# Rhizobium favelukesii argD – Acetylornithine aminotransferase

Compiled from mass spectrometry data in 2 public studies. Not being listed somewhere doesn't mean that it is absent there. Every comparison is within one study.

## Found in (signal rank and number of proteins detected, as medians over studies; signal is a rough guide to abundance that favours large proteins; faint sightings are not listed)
  cultured cells  #420 of 3300 (1 study)

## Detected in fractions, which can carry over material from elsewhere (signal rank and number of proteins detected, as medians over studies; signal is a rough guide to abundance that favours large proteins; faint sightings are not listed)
  cultured cells, cytosol  #220 of 1800 (1 study)
  cultured cells, membranes  #310 of 2800 (1 study)